# RT1-Aw2 – Class I histocompatibility antigen, Non-RT1.A alpha-1 chain in Rattus norvegicus [P15978]

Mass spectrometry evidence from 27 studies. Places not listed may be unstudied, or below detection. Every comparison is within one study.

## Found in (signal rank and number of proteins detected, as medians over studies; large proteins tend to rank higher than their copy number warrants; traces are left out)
- lung	rank 270 of 5100 (3 studies, 260 to 1100)
- spleen	rank 250 of 2600 (1 study)
- urine	rank 250 of 1900 (1 study)
- NR8383 cells	rank 470 of 3700 (2 studies, 360 to 580)
- atrial cardiomyocytes	rank 670 of 4400 (1 study)
- submandibular gland	rank 930 of 4700 (1 study)
- NR8383 macrophages	rank 660 of 1300 (1 study)
- kidney	rank 1100 of 2900 (3 studies, 1100 to 1200)
- primary hepatocytes	rank 990 of 2200 (1 study)
- skeletal muscle	rank 1100 of 2600 (2 studies, 1000 to 1200)
- INS-1E cells	rank 2300 of 10000 (1 study)
- testis	rank 1300 of 3000 (4 studies, 880 to 2100)
- heart	rank 1000 of 1900 (5 studies, 570 to 1600)
- PC12 cells	rank 1700 of 2900 (2 studies, 1200 to 2200)
- INS-1 832/13 cells	rank 1900 of 3200 (1 study)
- neurointermediate lobe of pituitary	rank 4500 of 7000 (1 study)
- bone marrow mesenchymal stromal cells	rank 5000 of 7300 (1 study)

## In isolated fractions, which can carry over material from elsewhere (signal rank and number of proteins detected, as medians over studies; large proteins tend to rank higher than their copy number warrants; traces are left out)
- PC12 cells, culture medium	rank 120 of 1600 (2 studies, 87 to 160)
- cultured neuronal cells, culture medium	rank 280 of 2900 (1 study)
- NR8383 cells, culture medium	rank 150 of 780 (1 study)
- NR8383 macrophages, culture medium	rank 150 of 540 (1 study)
- INS-1E cells, membranes	rank 1300 of 9300 (1 study)
- INS-1E cells, nucleus	rank 2200 of 9300 (1 study)

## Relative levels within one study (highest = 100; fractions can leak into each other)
- spleen 100, lung 97, liver 25, testis 24, down to brain 2
- lung 100, skeletal muscle 22, kidney 20, testis 15
- fractions of INS-1E cells: membranes 100, nucleus 57, whole 52, cytoplasm 4

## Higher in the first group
- cerebral arteries of spontaneously hypertensive rats vs cerebral arteries of Wistar Kyoto rats | spontaneously hypertensive vs normotensive Wistar Kyoto rats at 30 weeks | 1.8x (n=4)
- secreted proteins in the culture medium of rat PC12 cells | VAMP7 knockout vs wild type | 3.5x (n=3)
- rat PC12 cells (total cell lysate) | ATG5 knockout vs wild type | 1.7x (n=3)

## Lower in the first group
- angiotumoroids of primary rat breast tumor cells co-cultured with adipose-derived microvascular fragments in low-attachment culture vs spheroids of rat adipose-derived microvascular fragments grown in low-attachment culture | angiotumoroid (tumor cells plus microvascular fragments) vs microvascular fragment spheroid | 1.7x (n=4)

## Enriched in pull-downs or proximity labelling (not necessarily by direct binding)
- streptavidin pull-downs of pacSph-labelled sphingolipid-protein complexes from Sgpl1-knockout rat Ins1E cells | UV crosslinking vs no UV, after pacSph labelling | 4.4x (n=4, technical repeats)

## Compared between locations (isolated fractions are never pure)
- Rattus norvegicus INS-1E cells | cytoplasm vs total lysate | 19x lower (n=3)
- Rattus norvegicus INS-1E cells | membrane fraction vs total lysate | 1.6x higher (n=3)
- Rattus norvegicus | kidney vs lung | 5.3x lower (n=8, technical repeats)
- Rattus norvegicus | liver vs brain | 12x higher (n=8, technical repeats)
- Rattus norvegicus | lung vs kidney | 4.6x higher (n=4)
- Rattus norvegicus | skeletal muscle vs liver, both fresh frozen | 5x lower (n=4)
- Rattus norvegicus | testis vs liver, both fresh frozen | 2.4x lower (n=4)